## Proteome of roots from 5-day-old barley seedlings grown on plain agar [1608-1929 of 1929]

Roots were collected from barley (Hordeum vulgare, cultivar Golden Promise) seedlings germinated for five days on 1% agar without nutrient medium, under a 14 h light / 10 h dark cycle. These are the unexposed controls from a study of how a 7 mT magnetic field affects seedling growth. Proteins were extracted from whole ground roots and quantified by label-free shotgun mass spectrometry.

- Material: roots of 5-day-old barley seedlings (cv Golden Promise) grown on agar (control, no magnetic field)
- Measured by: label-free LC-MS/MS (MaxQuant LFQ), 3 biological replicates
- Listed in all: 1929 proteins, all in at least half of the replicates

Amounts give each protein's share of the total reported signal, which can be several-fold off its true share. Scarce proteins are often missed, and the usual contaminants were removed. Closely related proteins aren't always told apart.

Predicted protein (F2DAJ1): 39 ppm; Uncharacterized protein (A0A287MG61): 38 ppm; Uncharacterized protein (A0A287IYI7): 38 ppm; Uncharacterized protein (A0A287QL44): 38 ppm; Target of Myb protein 1 (A0A287NWK0): 38 ppm; Uncharacterized protein (A0A287GYK3): 38 ppm; Predicted protein (F2CT03): 38 ppm; Xyloglucan endotransglucosylase/hydrolase (LOC123402097): 38 ppm; Uncharacterized protein (A0A287FZJ4): 38 ppm; Predicted protein (F2CRR9): 38 ppm; Uncharacterized protein (A0A287MFR9): 38 ppm; Uncharacterized protein (M0X4P9): 37 ppm; Uncharacterized protein (A0A287QQQ7): 37 ppm; Carboxypeptidase (A0A287ESV3): 37 ppm.
Uncharacterized protein (A0A287PMW8): 37 ppm; RNA helicase (F2DYS1): 37 ppm; Uncharacterized protein (A0A287WF61): 37 ppm; Uncharacterized protein (A0A287P0D0): 37 ppm; Predicted protein (F2E4X1): 37 ppm; Non-specific serine/threonine protein kinase (A0A287GGY1): 37 ppm; Uncharacterized protein (M0Z1A2): 37 ppm; Uncharacterized protein (M0X5B5): 37 ppm; Predicted protein (F2DGW2): 36 ppm; Alpha/beta hydrolase fold-3 domain-containing protein (LOC123427406): 36 ppm; D-3-phosphoglycerate dehydrogenase (F2DUL4): 36 ppm; Predicted protein (F2CU13): 36 ppm; Conserved oligomeric Golgi complex subunit 7 (M0W7B5): 36 ppm; Uncharacterized protein (A0A287VSA1): 36 ppm.
1-acylglycerol-3-phosphate O-acyltransferase (F2CPX3): 36 ppm; Predicted protein (F2E298): 36 ppm; Uncharacterized protein (A0A287TKR3): 35 ppm; Uncharacterized protein (A0A287KZ55): 35 ppm; Uncharacterized protein (A0A287MET4): 35 ppm; Uncharacterized protein (A0A287WDS6): 35 ppm; Ubiquitin carboxyl-terminal hydrolase (F2DC93): 35 ppm; Phosphotransferase (A0A287DUD2): 35 ppm; Peptidylprolyl isomerase (F2CYR9): 35 ppm; Uroporphyrinogen decarboxylase (F2CRC5): 35 ppm; Uncharacterized protein (A0A287GLR7): 35 ppm; Methyltransferase (LOC123449744): 35 ppm; Uncharacterized protein (A0A287K0L6): 35 ppm; Uncharacterized protein (A0A287V7W1): 35 ppm.
Predicted protein (F2E9I8): 35 ppm; Uncharacterized protein (A0A287DXW7): 35 ppm; Uncharacterized protein (A0A287LNB8): 35 ppm; Hexosyltransferase (F2DH61): 34 ppm; A0A287RZ38: 34 ppm; Uncharacterized protein (A0A287LHF1): 34 ppm; Uncharacterized protein (A0A287LJH4): 34 ppm; Uncharacterized protein (A0A287LIF4): 34 ppm; Developmentally-regulated G-protein 2 (A0A287KZV7): 34 ppm; Threonine dehydratase (A0A287N3I6): 34 ppm; Predicted protein (F2CQ53): 34 ppm; Anamorsin homolog (A0A287JNZ5): 34 ppm; Uncharacterized protein (A0A287TU59): 34 ppm; VWFA domain-containing protein (A0A287GV06): 34 ppm.
4-hydroxy-tetrahydrodipicolinate synthase (A0A287JHV1): 34 ppm; Uncharacterized protein (A0A287X3F8): 34 ppm; Uncharacterized protein (A0A287MU28): 33 ppm; Predicted protein (LOC123444430): 33 ppm; Uncharacterized protein (A0A287L036): 33 ppm; Uncharacterized protein (A0A287SF44): 33 ppm; Uncharacterized protein (M0Y7Q2): 33 ppm; Uncharacterized protein (A0A287XV90): 33 ppm; Predicted protein (F2D402): 33 ppm; Uridine kinase (F2DFV3): 33 ppm; Predicted protein (F2EL68): 32 ppm; Synaptotagmin (M0WGN1): 32 ppm; Uncharacterized protein (A0A287NRL9): 32 ppm; Uncharacterized protein (A0A287N3R3): 32 ppm.
Uncharacterized protein (A0A287VQC5): 32 ppm; Predicted protein (F2CUY0): 32 ppm; Uncharacterized protein (A0A287FUM0): 32 ppm; Uncharacterized protein (M0XIX8): 32 ppm; Predicted protein (LOC123410349): 32 ppm; Predicted protein (F2D2Q2): 32 ppm; Predicted protein (F2E4E2): 32 ppm; Predicted protein (LOC123451838): 32 ppm; Uncharacterized protein (A0A287L3D2): 31 ppm; Uncharacterized protein (A0A287UM33): 31 ppm; Uncharacterized protein (A0A287GH87): 31 ppm; Uncharacterized protein (A0A287KRK4): 31 ppm; Uncharacterized protein (A0A287LB65): 31 ppm; Uncharacterized protein (M0WC94): 31 ppm.
Uncharacterized protein (A0A287IJT1): 31 ppm; Uncharacterized protein (A0A287WHQ6): 31 ppm; Uncharacterized protein (A0A287SCC4): 31 ppm; Predicted protein (F2EF86): 31 ppm; Predicted protein (F2CQM6): 31 ppm; Uncharacterized protein (A0A287SRF6): 31 ppm; Prefoldin subunit 4 (A0A287SAK7): 31 ppm; Glycosyltransferase (UGT): 31 ppm; Uncharacterized protein (M0XMR0): 30 ppm; FRIGIDA-like protein (M0VZF0): 30 ppm; DNA ligase (A0A287FCK3): 30 ppm; Uncharacterized protein (A0A287EQT4): 30 ppm; Uncharacterized protein (A0A287GWQ9): 30 ppm; Predicted protein (F2DDF2): 30 ppm.
Uncharacterized protein (A0A287Q332): 30 ppm; Uncharacterized protein (A0A287F9E0): 30 ppm; DNA-directed RNA polymerase subunit beta (A0A287S9C1): 30 ppm; Uncharacterized protein (A0A287S0I1): 30 ppm; cinnamyl-alcohol dehydrogenase (M0WRX0): 30 ppm; Imidazole glycerol phosphate synthase hisHF (A0A287PC54): 30 ppm; Uncharacterized protein (A0A287RSK0): 30 ppm; Uncharacterized protein (A0A287SVN9): 30 ppm; Uncharacterized protein (A0A287PYU0): 30 ppm; Sulfite oxidase (F2CVB4): 30 ppm; Uncharacterized protein (A0A287E6M1): 30 ppm; Acyl carrier protein (A0A287ECD0): 30 ppm; Uncharacterized protein (A0A287LFL9): 29 ppm; Uncharacterized protein (M0WA37): 29 ppm.
Mitogen-activated protein kinase (A0A287XFM3): 29 ppm; Uncharacterized protein (A0A287MMB4): 29 ppm; Uncharacterized protein (A0A287QPF4): 29 ppm; Uncharacterized protein (A0A287P9X6): 29 ppm; Uncharacterized protein (A0A287G897): 29 ppm; Uncharacterized protein (A0A287LJI3): 29 ppm; Uncharacterized protein (A0A287EAM8): 29 ppm; leucine--tRNA ligase (A0A287KP21): 29 ppm; Transmembrane 9 superfamily member (A0A287ULW2): 29 ppm; Folate gamma-glutamyl hydrolase (F2DU92): 29 ppm; Uncharacterized protein (A0A287KUJ5): 29 ppm; Uncharacterized protein (A0A287LQY6): 29 ppm; Uncharacterized protein (A0A287T256): 29 ppm; Predicted protein (F2EF48): 29 ppm.
Uncharacterized protein (A0A287FWX2): 29 ppm; Uncharacterized protein (A0A287M261): 29 ppm; Uncharacterized protein (A0A287VZQ8): 29 ppm; Beta-hexosaminidase (A0A287FZE3): 29 ppm; Uncharacterized protein (A0A287QPL3): 28 ppm; Uncharacterized protein (A0A287WBF7): 28 ppm; Microtubule-associated protein MAP65-1a (M0X7V1): 28 ppm; Predicted protein (F2D1I7): 28 ppm; Uncharacterized protein (A0A287LA59): 28 ppm; UDP-glucose 4,6-dehydratase (M0VI69): 28 ppm; Glycosyltransferase (A0A287XHN4): 28 ppm; isopentenyl-diphosphate Delta-isomerase (F2E7J2): 28 ppm; Amine oxidase (A0A287IND5): 28 ppm; Hypersensitive-induced reaction protein 4 (hir4): 27 ppm.
Uncharacterized protein (A0A287S5U0): 27 ppm; Uncharacterized protein (A0A287GTH7): 27 ppm; CSC1-like protein ERD4 (A0A287FRN7): 27 ppm; Neutral ceramidase (F2DC68): 27 ppm; Uncharacterized protein (A0A287REA7): 27 ppm; FRIGIDA-like protein (A0A287KDT4): 27 ppm; Uncharacterized protein (M0YET8): 27 ppm; Predicted protein (F2D8Y6): 27 ppm; Predicted protein (F2EAN4): 27 ppm; Uncharacterized protein (A0A287T808): 27 ppm; Glycosyltransferase (A0A287XLY2): 27 ppm; Peroxidase (M0YGT3): 27 ppm; Uncharacterized protein (M0XSE8): 27 ppm; Proteasome subunit alpha type (F2D8B8): 26 ppm.
Pectin acetylesterase (A0A287MTR3): 26 ppm; Glutathione S-transferase (LOC123435347): 26 ppm; CTP synthase (F2DUW0): 26 ppm; Sucrose synthase (M0UDL3): 26 ppm; Uncharacterized protein (A0A287RFM4): 26 ppm; Dihydrolipoamide acetyltransferase component of pyruvate dehydrogenase complex (A0A287H3E0): 26 ppm; Uncharacterized protein (M0XSK7): 26 ppm; Non-lysosomal glucosylceramidase (A0A287WYP7): 26 ppm; Uncharacterized protein (A0A287RZ66): 26 ppm; phosphoribosylformylglycinamidine synthase (A0A287F8R5): 26 ppm; Uncharacterized protein (M0XGQ2): 25 ppm; Uncharacterized protein (A0A287UQV6): 25 ppm; Amine oxidase (A0A287PNK3): 25 ppm; Cytosolic Fe-S cluster assembly factor NBP35 (NBP35): 25 ppm.
Phosphotransferase (M0X8J7): 25 ppm; Glucose-6-phosphate 1-epimerase (A0A287J761): 25 ppm; Predicted protein (LOC123444415): 25 ppm; Uncharacterized protein (M0VGF1): 25 ppm; DNA helicase (M0UEL1): 25 ppm; Uncharacterized protein (A0A287VH32): 25 ppm; Uncharacterized protein (A0A287R566): 25 ppm; DCD domain-containing protein (A0A287W396): 25 ppm; Uncharacterized protein (A0A287XCK1): 25 ppm; RHOMBOID-like protein (M0YUH2): 24 ppm; Uncharacterized protein (A0A287JGL9): 24 ppm; Acetyl-CoA carboxylase (M0VU12): 24 ppm; Uncharacterized protein (A0A287TT45): 24 ppm; Uncharacterized protein (A0A287VTD4): 24 ppm.
Uncharacterized protein (A0A287XHS0): 24 ppm; 3-methyl-2-oxobutanoate hydroxymethyltransferase (A0A287KM61): 24 ppm; ethanolamine kinase (M0W0S7): 24 ppm; Uncharacterized protein (A0A287I0G8): 24 ppm; Autophagy-related protein 3 (A0A287FQF1): 24 ppm; Uncharacterized protein (A0A287EUS5): 24 ppm; Uncharacterized protein (A0A287QLA5): 23 ppm; Uncharacterized protein (A0A287TPX9): 23 ppm; Dirigent protein (A0A287SUB3): 23 ppm; Uncharacterized protein (A0A287QDA8): 23 ppm; Predicted protein (F2CUC9): 23 ppm; Uncharacterized protein (A0A287SU84): 23 ppm; Predicted protein (F2D2Z9): 23 ppm; Uncharacterized protein (A0A287F5Q4): 23 ppm.
Expansin (M0YUS1): 23 ppm; Uncharacterized protein (A0A287WC09): 23 ppm; Predicted protein (F2DC17): 23 ppm; Uncharacterized protein (A0A287HJ83): 23 ppm; Uncharacterized protein (A0A287JYJ1): 23 ppm; Uncharacterized protein (A0A287HRP7): 23 ppm; Carboxypeptidase (A0A287HDI0): 23 ppm; Glucose-6-phosphate 1-dehydrogenase (A0A287H1T5): 23 ppm; Uncharacterized protein (A0A287PCP2): 23 ppm; Uncharacterized protein (A0A287ISP9): 22 ppm; Sedoheptulose-1,7-bisphosphatase, chloroplastic (F2CS83): 22 ppm; Urease accessory protein G (A0A287GME4): 22 ppm; Uncharacterized protein (M0UVG1): 22 ppm; Uncharacterized protein (M0XV32): 22 ppm.
Uncharacterized protein (M0WRA5): 22 ppm; Isocitrate dehydrogenase (F2D2J4): 22 ppm; Uncharacterized protein (A0A287FF04): 22 ppm; Serine/threonine-protein phosphatase (F2CQQ4): 22 ppm; Signal recognition particle 9 kDa protein (A0A287W7F2): 22 ppm; AMP deaminase (F2E6Z7): 22 ppm; Predicted protein (F2EID5): 22 ppm; Uncharacterized protein (A0A287RF59): 22 ppm; Serine/threonine-protein phosphatase (F2D8Z5): 21 ppm; Uncharacterized protein (M0XCD4): 21 ppm; Laccase (M0WS60): 21 ppm; Uncharacterized protein (LOC123398822): 21 ppm; Uncharacterized protein (M0WMG5): 21 ppm; Uncharacterized protein (A0A287PBN4): 21 ppm.
Uncharacterized protein (A0A287U458): 21 ppm; Conserved oligomeric Golgi complex subunit 6 (M0WPM3): 21 ppm; Uncharacterized protein (M0ZCK2): 21 ppm; Uncharacterized protein (A0A287LD63): 21 ppm; Predicted protein (F2CXJ0): 21 ppm; Vacuolar protein sorting-associated protein 9A (M0WB23): 21 ppm; Peroxidase (A0A287JSW9): 21 ppm; Uncharacterized protein (A0A287GWJ6): 21 ppm; Predicted protein (LOC123448866): 21 ppm; Predicted protein (F2E1I9): 21 ppm; Nuclear pore protein (M0UNH5): 20 ppm; Uncharacterized protein (A0A287Q7M4): 20 ppm; Predicted protein (F2CV77): 20 ppm; Uncharacterized protein (A0A287XE33): 20 ppm.
Uncharacterized protein (M0XRA7): 20 ppm; Uncharacterized protein (A0A287SMH0): 20 ppm; Uncharacterized protein (A0A287LPS7): 20 ppm; Uncharacterized protein (A0A287LTM6): 20 ppm; RuvB-like helicase (A0A287GK11): 20 ppm; Filament-like plant protein 4 (M0W572): 20 ppm; Amine oxidase (A0A287IN91): 19 ppm; Uncharacterized protein (A0A287Q345): 19 ppm; Uncharacterized protein (A0A287KBG0): 19 ppm; Uncharacterized protein (A0A287TI68): 19 ppm; Uncharacterized protein (A0A287V7X4): 19 ppm; Uncharacterized protein (A0A287RP02): 19 ppm; Predicted protein (F2D9P7): 19 ppm; Methionine aminopeptidase (A0A287FFP0): 19 ppm.
Uncharacterized protein (A0A287PGR3): 19 ppm; Predicted protein (LOC123410021): 19 ppm; Uncharacterized protein (A0A287V3D1): 19 ppm; Uncharacterized protein (M0XIA2): 18 ppm; Peroxidase (A0A287HFT8): 18 ppm; Uncharacterized protein (A0A287WSE4): 18 ppm; Uncharacterized protein (A0A287HUJ9): 18 ppm; Uncharacterized protein (A0A287FX76): 18 ppm; Uncharacterized protein (M0YYB3): 18 ppm; homocysteine S-methyltransferase (F2E6K4): 18 ppm; Uncharacterized protein (A0A287FXJ5): 18 ppm; Uncharacterized protein (A0A287H5A3): 18 ppm; Uncharacterized protein (A0A287LUP8): 18 ppm; Uncharacterized protein (A0A287IT68): 18 ppm.
uridine nucleosidase (M0UHV3): 18 ppm; Uncharacterized protein (A0A287XF12): 18 ppm; Uncharacterized protein (A0A287SP04): 18 ppm; acylaminoacyl-peptidase (F2DG61): 18 ppm; Phosphoglycolate phosphatase (LOC123395552): 17 ppm; Exocyst complex component SEC5 (A0A287IGD2): 17 ppm; Uncharacterized protein (A0A287RU76): 17 ppm; Uncharacterized protein (A0A287T2K6): 17 ppm; ATP-dependent Clp protease proteolytic subunit (A0A287FJS1): 16 ppm; Uncharacterized protein (A0A287PJX9): 16 ppm; Predicted protein (F2CPQ5): 16 ppm; Laccase (M0V770): 16 ppm; Uncharacterized protein (A0A287PTJ9): 16 ppm; Serine/threonine-protein phosphatase (M0XTW8): 16 ppm.
Predicted protein (F2E079): 16 ppm; Uncharacterized protein (A0A287QU69): 16 ppm; Uncharacterized protein (A0A287KT03): 16 ppm; Uncharacterized protein (A0A287XS56): 15 ppm; Uncharacterized protein (A0A287H9L8): 15 ppm; Uncharacterized protein (M0YD50): 15 ppm; Uncharacterized protein (A0A287USG1): 14 ppm; Uncharacterized protein (A0A287P1F9): 14 ppm; Uncharacterized protein (A0A287LAT3): 14 ppm; Predicted protein (F2EC97): 14 ppm; Uncharacterized protein (A0A287VSC6): 14 ppm; Nucleoside diphosphate kinase (A0A287NWM2): 14 ppm; Uncharacterized protein (M0VIX1): 14 ppm; Uncharacterized protein (A0A287PFD9): 14 ppm.
soluble epoxide hydrolase (M0WAK4): 14 ppm; Uncharacterized protein (M0WIR9): 13 ppm; Uncharacterized protein (A0A287VNH5): 13 ppm; Predicted protein (F2CXY0): 13 ppm; Protein odr-4 homolog (M0XB59): 13 ppm; ATP-dependent (S)-NAD(P)H-hydrate dehydratase (A0A287NAX2): 12 ppm; Uncharacterized protein (A0A287VFU8): 12 ppm; mannose-1-phosphate guanylyltransferase (F2D8Y2): 12 ppm; D-lactate dehydrogenase (cytochrome) (F2DSA8): 12 ppm; Annexin (A0A287PNE3): 12 ppm; Uncharacterized protein (A0A287FB13): 12 ppm; Predicted protein (F2DWS5): 12 ppm; Uncharacterized protein (M0XLK7): 12 ppm; Uncharacterized protein (A0A287WNR8): 11 ppm.
Uncharacterized protein (A0A287S246): 11 ppm; Uncharacterized protein (A0A287HWH8): 11 ppm; Stress up-regulated Nod 19 (M0YWT6): 11 ppm; Uncharacterized protein (M0XRT0): 10 ppm; Protein CROWDED NUCLEI 1 (A0A287UKD2): 10 ppm; Uncharacterized protein (A0A287RZ89): 9.4 ppm; Uncharacterized protein (M0YTW8): 9 ppm; Uncharacterized protein (A0A287J9W4): 8.9 ppm; Uncharacterized protein (A0A287ITU2): 8.9 ppm; Uncharacterized protein (A0A287KIE2): 8.9 ppm; Uncharacterized protein (M0Z065): 8.8 ppm; Uncharacterized protein (A0A287XJS3): 6.6 ppm; Uncharacterized protein (M0XQZ9): 5.6 ppm; Uncharacterized protein (M0YI16): 5 ppm.